## Protein RIC1 homolog (Ric1), Rattus norvegicus

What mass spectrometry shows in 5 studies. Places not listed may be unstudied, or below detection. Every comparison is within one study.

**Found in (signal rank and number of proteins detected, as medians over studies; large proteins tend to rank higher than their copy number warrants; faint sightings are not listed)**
- NR8383 cells  no. 1000 of 6000 (1 study)
- heart  no. 3100 of 5600 (2 studies, 1700 to 4400)
- atrial cardiomyocytes  no. 2900 of 4400 (1 study)
- INS-1E cells  no. 5700 of 10000 (1 study)